Title: psme2, Proteasome activator subunit 2, Xenopus tropicalis

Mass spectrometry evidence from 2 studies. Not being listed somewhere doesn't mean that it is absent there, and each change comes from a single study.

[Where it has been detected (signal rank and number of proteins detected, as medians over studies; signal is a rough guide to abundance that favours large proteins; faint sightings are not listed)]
back skin  no. 760 of 2100 (1 study)
toe tip  no. 920 of 2300 (1 study)
toe tip with claw  no. 920 of 2100 (1 study)
embryo  no. 1200 of 1900 (1 study)